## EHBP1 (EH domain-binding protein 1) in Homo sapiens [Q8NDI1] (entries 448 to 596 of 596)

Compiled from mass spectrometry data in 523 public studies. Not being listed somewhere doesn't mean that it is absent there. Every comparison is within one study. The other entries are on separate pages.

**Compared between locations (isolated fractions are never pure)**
  primary adipocytes vs stromal vascular fraction — Homo sapiens — 2.2-fold higher (n=7)
  nucleus vs cytosol, resting cells — Homo sapiens CD4+ T cells — 2-fold lower (n=3)
  membrane/organelle fraction vs cytosol, resting cells — Homo sapiens CD4+ T cells — 2.1-fold lower (n=3)
  fibroblasts vs iPSCs — Homo sapiens — 2.6-fold higher (n=3)
  foreskin fibroblasts vs H9 embryonic stem cells — Homo sapiens — 1.4-fold higher (n=3)
  foreskin fibroblasts vs HS980 embryonic stem cells — Homo sapiens — 1.5-fold higher (n=3)
  HepG2 cells vs PH5CH hepatocytes — Homo sapiens — 5-fold higher (n=3)
  Huh-7 Lunet hepatoma cells vs HEK293 cells — Homo sapiens — quantified only in Huh-7 Lunet (n=4)
  liver sinusoidal endothelial cells vs hepatocytes — Homo sapiens — 6.8-fold lower (n=3)
  MoVes vs small EVs — extracellular vesicles from human MDA-MB-231 breast cancer cells — 2.1-fold lower (n=3)
  RKO cells vs iPSCs — Homo sapiens — 2.2-fold lower (n=3)
  fibroblast-like synoviocytes vs mesenchymal stromal cells — Homo sapiens — 1.8-fold higher (n=5)
  whole adipose tissue vs stromal vascular fraction — Homo sapiens — 2.1-fold higher (n=7)

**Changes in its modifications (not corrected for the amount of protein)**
  S1007 phosphorylation (Q8NDI1): 10% serum (10 min) vs untreated — human cardiac myocytes (HCM) in culture — 12-fold lower (n=4)
  S1019 phosphorylation (Q8NDI1): 10% serum (10 min) vs untreated — human DLD-1 cells — 2.1-fold higher (n=4)
  S1019 phosphorylation (Q8NDI1): 10% serum (10 min) vs untreated — human HaCaT cells — 39-fold higher (n=4)
  S1019 phosphorylation (Q8NDI1): 10% serum (10 min) vs untreated — human ML-1 cells — 3.1-fold higher (n=4)
  S1035 phosphorylation (Q8NDI1): MRTX1257 (72 h) vs DMSO — human NCI-H358 lung cancer cells — 2.2-fold lower (n=4)
  S1035 phosphorylation (Q8NDI1): cisplatin for 24 h vs untreated, V5-CT45 cells — human OVCAR5 ovarian cancer cells — 1.7-fold lower (n=4)
  S1035 phosphorylation (Q8NDI1): MRTX1257 (24 h) vs DMSO — human SW837 colorectal cancer cells — 1.4-fold lower (n=4)
  S1035 phosphorylation (Q8NDI1): 10 µM L41 (72 h) vs untreated — human U251 glioblastoma cells — 2-fold lower (n=4)
  S1058 phosphorylation (Q8NDI1): hypoxia and glucose deprivation vs normoxia and glucose-replete — human 5637 bladder cancer cells — 3.6-fold lower (n=3)
  S1058 phosphorylation (Q8NDI1): 30 min anti-IgM stimulation vs unstimulated, both with DMSO solvent — human BL-2 Burkitt lymphoma cells — 2.8-fold higher (n=2)
  S1058 phosphorylation (Q8NDI1): VEGFA (15 min) vs untreated — human coronary artery endothelial cells in culture — 3.1-fold higher (n=4)
  S1058 phosphorylation (Q8NDI1): orthochromatic stage vs polychromatophilic stage — FACS-sorted erythroid cells from in vitro differentiation of human CD34+ hematopoietic stem and progenitor cells — 2.1-fold lower (n=4)
  S1058 phosphorylation (Q8NDI1): MRTX1257 (24 h) vs DMSO — human NCI-H358 lung cancer cells — 3.4-fold lower (n=4)
  S1058 phosphorylation (Q8NDI1): MRTX1257 (72 h) vs DMSO — human NCI-H358 lung cancer cells — 2.3-fold lower (n=4)
  S1058 phosphorylation (Q8NDI1): 10% serum (10 min) vs untreated — human HaCaT cells — 12-fold higher (n=4)
  S1058 phosphorylation (Q8NDI1): monkeypox virus infection (12 h) vs mock — human foreskin fibroblast HFF-1 cells — 2-fold higher (n=5)
  S1058 phosphorylation (Q8NDI1): monkeypox virus infection (24 h) vs mock — human foreskin fibroblast HFF-1 cells — 1.9-fold higher (n=5)
  S1058 phosphorylation (Q8NDI1): calcium ionophore-derived EVs (30 min) vs PBS — human HMEC-1 microvascular endothelial cells — 1.6-fold higher (n=3)
  S1058 phosphorylation (Q8NDI1): erdafitinib-resistant vs parental — human JMSU1 bladder cancer cells — 9.3-fold higher (n=3)
  S1058 phosphorylation (Q8NDI1): MRTX1257 (24 h) vs DMSO — human MIA PaCa-2 pancreatic cancer cells — 2.1-fold lower (n=4)
  S1058 phosphorylation (Q8NDI1): brigatinib (2.5 µM, 1 h) vs untreated — human OVCAR-8 ovarian cancer cells — 2.1-fold lower (n=3)
  S1058 phosphorylation (Q8NDI1): brigatinib (2.5 µM, 24 h) vs untreated — human OVCAR-8 ovarian cancer cells — 3.1-fold lower (n=3)
  S1058 phosphorylation (Q8NDI1): okadaic acid vs untreated — human retinal pigment epithelial cells — 1.3-fold higher (n=3)
  S1058 phosphorylation (Q8NDI1): 2 µM rosiglitazone vs solvent control — differentiated human SGBS adipocytes at day 12 — 11-fold lower (n=4)
  S1058 phosphorylation (Q8NDI1): trametinib plus gefitinib pretreatment vs no inhibitor, both stimulated with NGF for 45 min — human SH-SY5Y neuroblastoma cells stably expressing TrkA — 2.8-fold lower (n=3)
  S1058 phosphorylation (Q8NDI1): trametinib pretreatment vs no inhibitor, both stimulated with BDNF for 45 min — human SH-SY5Y neuroblastoma cells stably expressing TrkB — 3-fold lower (n=3)
  S1058 phosphorylation (Q8NDI1): trametinib plus gefitinib pretreatment vs no inhibitor, both stimulated with BDNF for 45 min — human SH-SY5Y neuroblastoma cells stably expressing TrkB — 3.2-fold lower (n=3)
  S1058 phosphorylation (Q8NDI1): MRTX1257 (24 h) vs DMSO — human SW837 colorectal cancer cells — 2.3-fold lower (n=4)
  S1058 phosphorylation (Q8NDI1): hypoxia and glucose deprivation vs normoxia and glucose-replete — human T24 bladder cancer cells — 4.2-fold lower (n=3)
  S171 and/or S174 phosphorylation (Q8NDI1): cisplatin for 24 h vs untreated, V5 control cells — human OVCAR5 ovarian cancer cells — 1.8-fold higher (n=4)
  S171 and/or S174 phosphorylation (Q8NDI1): 2 µM rosiglitazone vs solvent control — differentiated human SGBS adipocytes at day 12 — 6.6-fold higher (n=4)
  S295 phosphorylation (Q8NDI1): MRTX1257 (72 h) vs DMSO — human NCI-H358 lung cancer cells — 1.3-fold lower (n=4)
  S295 phosphorylation (Q8NDI1): 2 µM rosiglitazone vs solvent control — differentiated human SGBS adipocytes at day 12 — quantified only in rosiglitazone (n=4)
  S295 phosphorylation (Q8NDI1): 8 days vs 0 min of differentiation — human pluripotent stem cells differentiating into cerebral organoids — 1.3-fold lower (n=4)
  S307 phosphorylation (Q8NDI1): 10% serum (10 min) vs untreated — human cardiac myocytes (HCM) in culture — 20-fold higher (n=4)
  S335 phosphorylation (Q8NDI1): MRTX1257 (72 h) vs DMSO — human NCI-H358 lung cancer cells — 1.7-fold lower (n=4)
  S335 phosphorylation (Q8NDI1): okadaic acid vs untreated — human retinal pigment epithelial cells — 1.4-fold lower (n=3)
  S335 phosphorylation (Q8NDI1): 2 µM rosiglitazone vs solvent control — differentiated human SGBS adipocytes at day 12 — 3.6-fold higher (n=4)
  S335 phosphorylation (Q8NDI1): differentiated adipocytes (solvent) vs preadipocytes — differentiated human SGBS adipocytes at day 12 vs human SGBS preadipocytes — 2.5-fold higher (n=4)
  S339 phosphorylation (Q8NDI1): 2 µM rosiglitazone vs solvent control — differentiated human SGBS adipocytes at day 12 — 3.6-fold higher (n=4)
  S339 phosphorylation (Q8NDI1): differentiated adipocytes (solvent) vs preadipocytes — differentiated human SGBS adipocytes at day 12 vs human SGBS preadipocytes — 3-fold higher (n=4)
  S377 phosphorylation (Q8NDI1): differentiated adipocytes (solvent) vs preadipocytes — differentiated human SGBS adipocytes at day 12 vs human SGBS preadipocytes — 6-fold higher (n=4)
  S408 phosphorylation (Q8NDI1): 30 min anti-IgM stimulation vs unstimulated, both with DMSO solvent — human BL-2 Burkitt lymphoma cells — 1.9-fold higher (n=2)
  S408 phosphorylation (Q8NDI1): 10% serum (10 min) vs untreated — human cardiac myocytes (HCM) in culture — 5.7-fold higher (n=4)
  S408 phosphorylation (Q8NDI1): 10% serum (10 min) vs untreated — human DLD-1 cells — 2.9-fold higher (n=4)
  S408 phosphorylation (Q8NDI1): MRTX1257 (72 h) vs DMSO — human NCI-H358 lung cancer cells — 1.7-fold lower (n=4)
  S408 phosphorylation (Q8NDI1): 10% serum (10 min) vs untreated — human HaCaT cells — 2.4-fold higher (n=4)
  S408 phosphorylation (Q8NDI1): Salmonella infection for 2 h vs 30 min — human HCT116 cells — 2-fold lower (n=3)
  S408 phosphorylation (Q8NDI1): 10% serum (10 min) vs untreated — human HepG2 cells — 1.6-fold higher (n=4)
  S408 phosphorylation (Q8NDI1): cisplatin for 24 h vs untreated, V5 control cells — human OVCAR5 ovarian cancer cells — 2.7-fold lower (n=4)
  S408 phosphorylation (Q8NDI1): cisplatin for 24 h vs untreated, V5-CT45 cells — human OVCAR5 ovarian cancer cells — 2.3-fold lower (n=4)
  S408 phosphorylation (Q8NDI1): kinase-dead DYRK1A(K188R)-SFB vs wild-type DYRK1A-SFB overexpression — human RPE-1 retinal pigment epithelial cells — 1.4-fold higher (n=4)
  S408 phosphorylation (Q8NDI1): LB-100 (4 µM, 12 h) vs untreated — human SW-480 colorectal adenocarcinoma cells — 2-fold higher (n=4)
  S408 phosphorylation (Q8NDI1): 10 µM ALGERNON (72 h) vs untreated — human U251 glioblastoma cells — 1.8-fold higher (n=4)
  S426 phosphorylation (Q8NDI1): 2 µM rosiglitazone vs solvent control — differentiated human SGBS adipocytes at day 12 — 14-fold higher (n=4)
  S428 phosphorylation (Q8NDI1): 10% serum (10 min) vs untreated — human cardiac myocytes (HCM) in culture — 4.1-fold lower (n=4)
  S428 phosphorylation (Q8NDI1): 2 µM rosiglitazone vs solvent control — differentiated human SGBS adipocytes at day 12 — 15-fold higher (n=4)
  S428 phosphorylation (Q8NDI1): LB-100 (4 µM, 12 h) vs untreated — human SW-480 colorectal adenocarcinoma cells — 3.3-fold higher (n=4)
  S432 phosphorylation (Q8NDI1): Salmonella infection (30 min) vs uninfected — human HCT116 cells — 2.1-fold lower (n=3)
  S432 phosphorylation (Q8NDI1): cisplatin for 24 h vs untreated, V5 control cells — human OVCAR5 ovarian cancer cells — 1.9-fold higher (n=4)
  S432 phosphorylation (Q8NDI1): cisplatin for 24 h vs untreated, V5-CT45 cells — human OVCAR5 ovarian cancer cells — 2.1-fold higher (n=4)
  S432 phosphorylation (Q8NDI1): 2 µM rosiglitazone vs solvent control — differentiated human SGBS adipocytes at day 12 — 17-fold higher (n=4)
  S432 phosphorylation (Q8NDI1): DYRK1A knockdown (doxycycline 72 h) vs same cells without doxycycline — human U251 glioblastoma cells carrying doxycycline-inducible shRNA — 1.6-fold lower (n=4)
  S432 and/or S436 phosphorylation (Q8NDI1): longdaysin (10 µM, 48 h) vs DMSO — human U2OS cells — 1.5-fold lower (n=3)
  S436 phosphorylation (Q8NDI1): 30 min anti-IgM stimulation vs unstimulated, both with DMSO solvent — human BL-2 Burkitt lymphoma cells — 1.3-fold higher (n=2)
  S436 phosphorylation (Q8NDI1): MRTX1257 (24 h) vs DMSO — human MIA PaCa-2 pancreatic cancer cells — 1.7-fold higher (n=4)
  S436 phosphorylation (Q8NDI1): vvDD-IL2 vaccinia virus infection vs mock — human PANC-1 pancreatic carcinoma cells — 1.4-fold lower (n=4)
  S436 phosphorylation (Q8NDI1): 2 µM rosiglitazone vs solvent control — differentiated human SGBS adipocytes at day 12 — 15-fold higher (n=4)
  S649 phosphorylation (Q8NDI1): 30 min anti-IgM stimulation vs unstimulated, both with DMSO solvent — human BL-2 Burkitt lymphoma cells — 4.7-fold higher (n=2)
  S649 phosphorylation (Q8NDI1): bFGF (50 ng/ml, 5 min) vs PBS, both with DMSO pretreatment — human D425 medulloblastoma cells — 1.3-fold higher (n=3)
  S649 phosphorylation (Q8NDI1): bFGF (50 ng/ml, 5 min) vs PBS, both with Prostetin pretreatment — human D425 medulloblastoma cells — 1.5-fold higher (n=3)
  S649 phosphorylation (Q8NDI1): MRTX1257 (24 h) vs DMSO — human NCI-H358 lung cancer cells — 3.3-fold lower (n=4)
  S649 phosphorylation (Q8NDI1): MRTX1257 (72 h) vs DMSO — human NCI-H358 lung cancer cells — 2.3-fold lower (n=4)
  S649 phosphorylation (Q8NDI1): brigatinib (2.5 µM, 1 h) vs untreated — human OVCAR-8 ovarian cancer cells — 4.4-fold lower (n=3)
  S649 phosphorylation (Q8NDI1): brigatinib (2.5 µM, 24 h) vs untreated — human OVCAR-8 ovarian cancer cells — 5.5-fold lower (n=3)
  S649 phosphorylation (Q8NDI1): okadaic acid vs untreated — human retinal pigment epithelial cells — 2-fold higher (n=3)
  S664 phosphorylation (Q8NDI1): 10% serum (10 min) vs untreated — human DLD-1 cells — 170-fold higher (n=4)
  S710 phosphorylation (Q8NDI1): 30 min anti-IgM stimulation vs unstimulated, both with DMSO solvent — human BL-2 Burkitt lymphoma cells — 1.4-fold higher (n=2)
  S710 phosphorylation (Q8NDI1): MRTX1257 (24 h) vs DMSO — human NCI-H358 lung cancer cells — 1.6-fold lower (n=4)
  S710 phosphorylation (Q8NDI1): monkeypox virus infection (24 h) vs mock — human foreskin fibroblast HFF-1 cells — quantified only in MPXV 24 h (n=5)
  S710 phosphorylation (Q8NDI1): erdafitinib-resistant vs parental — human JMSU1 bladder cancer cells — 5-fold higher (n=3)
  S710 phosphorylation (Q8NDI1): cisplatin for 24 h vs untreated, V5 control cells — human OVCAR5 ovarian cancer cells — 2.2-fold lower (n=4)
  S710 phosphorylation (Q8NDI1): cisplatin for 24 h vs untreated, V5-CT45 cells — human OVCAR5 ovarian cancer cells — 2.7-fold lower (n=4)
  S710 phosphorylation (Q8NDI1): DYRK1B-SFB overexpression (doxycycline, 36 h) vs DYRK1B control line — human RPE1 epithelial cells — 1.8-fold lower (n=2)
  S710 phosphorylation (Q8NDI1): 2 µM rosiglitazone vs solvent control — differentiated human SGBS adipocytes at day 12 — quantified only in rosiglitazone (n=4)
  S710 phosphorylation (Q8NDI1): 10 µM L41 (72 h) vs untreated — human U251 glioblastoma cells — 1.6-fold lower (n=4)
  S730 phosphorylation (Q8NDI1): 10% serum (10 min) vs untreated — human cardiac myocytes (HCM) in culture — 47-fold higher (n=4)
  S747 phosphorylation (Q8NDI1): 30 min anti-IgM stimulation vs unstimulated, both with DMSO solvent — human BL-2 Burkitt lymphoma cells — 1.5-fold higher (n=2)
  S747 phosphorylation (Q8NDI1): cisplatin for 24 h vs untreated, V5-CT45 cells — human OVCAR5 ovarian cancer cells — 2.9-fold higher (n=4)
  S747 phosphorylation (Q8NDI1): 2 µM rosiglitazone vs solvent control — differentiated human SGBS adipocytes at day 12 — 3.3-fold higher (n=4)
  S747 phosphorylation (Q8NDI1): differentiated adipocytes (solvent) vs preadipocytes — differentiated human SGBS adipocytes at day 12 vs human SGBS preadipocytes — quantified only in solvent (n=4)
  S751 phosphorylation (Q8NDI1): 30 min anti-IgM stimulation vs unstimulated, both with DMSO solvent — human BL-2 Burkitt lymphoma cells — 1.3-fold higher (n=2)
  S751 phosphorylation (Q8NDI1): MRTX1257 (24 h) vs DMSO — human NCI-H358 lung cancer cells — 2.6-fold lower (n=4)
  S751 phosphorylation (Q8NDI1): MRTX1257 (72 h) vs DMSO — human NCI-H358 lung cancer cells — 2.1-fold lower (n=4)
  S751 phosphorylation (Q8NDI1): MRTX1257 (24 h) vs DMSO — human MIA PaCa-2 pancreatic cancer cells — 2.3-fold lower (n=4)
  S751 phosphorylation (Q8NDI1): cisplatin for 24 h vs untreated, V5-CT45 cells — human OVCAR5 ovarian cancer cells — 3.9-fold lower (n=4)
  S751 phosphorylation (Q8NDI1): USP7 inhibitor (4 h) vs untreated — human retinal pigment epithelial cells — 1.3-fold lower (n=2)
  S751 phosphorylation (Q8NDI1): 4 days vs 0 min of differentiation — human pluripotent stem cells differentiating into cerebral organoids — 1.8-fold lower (n=4)
  S751 phosphorylation (Q8NDI1): 8 days vs 0 min of differentiation — human pluripotent stem cells differentiating into cerebral organoids — 1.5-fold lower (n=4)
  S759 phosphorylation (Q8NDI1): 30 min anti-IgM stimulation vs unstimulated, both with DMSO solvent — human BL-2 Burkitt lymphoma cells — 3-fold higher (n=2)
  S759 phosphorylation (Q8NDI1): MRTX1257 (24 h) vs DMSO — human NCI-H358 lung cancer cells — 2.1-fold lower (n=4)
  S759 phosphorylation (Q8NDI1): activation for 6 h vs unstimulated — human Jurkat T cells — 1.9-fold higher (n=3)
  S759 phosphorylation (Q8NDI1): MRTX1257 (24 h) vs DMSO — human MIA PaCa-2 pancreatic cancer cells — 2.5-fold lower (n=4)
  S759 phosphorylation (Q8NDI1): cisplatin for 24 h vs untreated, V5-CT45 cells — human OVCAR5 ovarian cancer cells — 1.8-fold lower (n=4)
  S759 phosphorylation (Q8NDI1): DYRK1B-SFB overexpression (doxycycline, 36 h) vs DYRK1B control line — human RPE1 epithelial cells — 1.5-fold lower (n=2)
  S759 phosphorylation (Q8NDI1): 4 days vs 0 min of differentiation — human pluripotent stem cells differentiating into cerebral organoids — 1.4-fold lower (n=4)
  S759 phosphorylation (Q8NDI1): 8 days vs 0 min of differentiation — human pluripotent stem cells differentiating into cerebral organoids — 1.4-fold lower (n=4)
  S759 phosphorylation (Q8NDI1): MRTX1257 (24 h) vs DMSO — human SW837 colorectal cancer cells — 1.5-fold lower (n=4)
  S787 phosphorylation (Q8NDI1): 10% serum (10 min) vs untreated — human cardiac myocytes (HCM) in culture — 10-fold higher (n=4)
  S787 phosphorylation (Q8NDI1): PIM3 overexpression vs control — human liver cancer cells — 1.9-fold lower (n=3)
  S787 phosphorylation (Q8NDI1): 10% serum (10 min) vs untreated — human ML-1 cells — 26-fold higher (n=4)
  S787 phosphorylation (Q8NDI1): DYRK1B-SFB overexpression (doxycycline, 36 h) vs DYRK1B control line — human RPE1 epithelial cells — 1.5-fold lower (n=2)
  S787 phosphorylation (Q8NDI1): kinase-dead DYRK1A(K188R)-SFB vs wild-type DYRK1A-SFB overexpression — human RPE-1 retinal pigment epithelial cells — 2.1-fold higher (n=4)
  S787 phosphorylation (Q8NDI1): 2 µM rosiglitazone vs solvent control — differentiated human SGBS adipocytes at day 12 — 5-fold higher (n=4)
  S787 phosphorylation (Q8NDI1): differentiated adipocytes (solvent) vs preadipocytes — differentiated human SGBS adipocytes at day 12 vs human SGBS preadipocytes — quantified only in solvent (n=4)
  S854 phosphorylation (Q8NDI1): DYRK1B-SFB overexpression (doxycycline, 36 h) vs DYRK1B control line — human RPE1 epithelial cells — 2-fold higher (n=2)
  S964 phosphorylation (Q8NDI1): HBSS starvation (1 h) vs fed DMEM — human A549 cells — 1.9-fold lower (n=6)
  S964 phosphorylation (Q8NDI1): 30 min anti-IgM stimulation vs unstimulated, both with DMSO solvent — human BL-2 Burkitt lymphoma cells — 2.3-fold lower (n=2)
  S964 phosphorylation (Q8NDI1): okadaic acid vs untreated — human retinal pigment epithelial cells — 1.6-fold higher (n=3)
  S964 phosphorylation (Q8NDI1): 10 µM L41 (72 h) vs untreated — human U251 glioblastoma cells — 1.7-fold lower (n=4)
  S964 phosphorylation (Q8NDI1): 10 µM ALGERNON (72 h) vs untreated — human U251 glioblastoma cells — 2-fold higher (n=4)
  T427 phosphorylation (Q8NDI1): 2 µM rosiglitazone vs solvent control — differentiated human SGBS adipocytes at day 12 — 23-fold higher (n=4)
  T663 phosphorylation (Q8NDI1): 10% serum (10 min) vs untreated — human HaCaT cells — 62-fold higher (n=4)
  T663 phosphorylation (Q8NDI1): 10% serum (10 min) vs untreated — human MIA PaCa-2 cells — 2.3-fold higher (n=4)
  T694 phosphorylation (Q8NDI1): 10% serum (10 min) vs untreated — human BT-474 cells — 2.2-fold lower (n=4)
  T694 phosphorylation (Q8NDI1): MRTX1257 (72 h) vs DMSO — human NCI-H358 lung cancer cells — 2.2-fold lower (n=4)
  T694 phosphorylation (Q8NDI1): 10% serum (10 min) vs untreated — human ML-1 cells — 2.1-fold lower (n=4)
  T694 phosphorylation (Q8NDI1): vvDD-IL2 vaccinia virus infection vs mock — human PANC-1 pancreatic carcinoma cells — 1.4-fold higher (n=4)
  T694 phosphorylation (Q8NDI1): okadaic acid vs untreated — human retinal pigment epithelial cells — 1.5-fold higher (n=3)
  T694 phosphorylation (Q8NDI1): 2 µM rosiglitazone vs solvent control — differentiated human SGBS adipocytes at day 12 — 4.3-fold higher (n=4)
  T694 phosphorylation (Q8NDI1): MRTX1257 (72 h) vs DMSO — human SW837 colorectal cancer cells — 1.5-fold lower (n=4)
  T725 phosphorylation (Q8NDI1): 10% serum (10 min) vs untreated — human cardiac myocytes (HCM) in culture — 2.1-fold lower (n=4)
  T785 phosphorylation (Q8NDI1): 2 µM rosiglitazone vs solvent control — differentiated human SGBS adipocytes at day 12 — 3.6-fold higher (n=4)
  T785 phosphorylation (Q8NDI1): differentiated adipocytes (solvent) vs preadipocytes — differentiated human SGBS adipocytes at day 12 vs human SGBS preadipocytes — quantified only in solvent (n=4)
  Y585 phosphorylation (Q8NDI1): regorafenib, selumetinib, vemurafenib and GDC-0994 combination vs vehicle — human SW620 colorectal carcinoma cells — 1.5-fold lower (n=2)
  Y585 tyrosine phosphorylation (Q8NDI1): 3-IB-PP1 (120 min) vs DMSO — human TMD8 B-cell lymphoma cells expressing analog-sensitive CSK-T266G — 1.7-fold lower (n=2)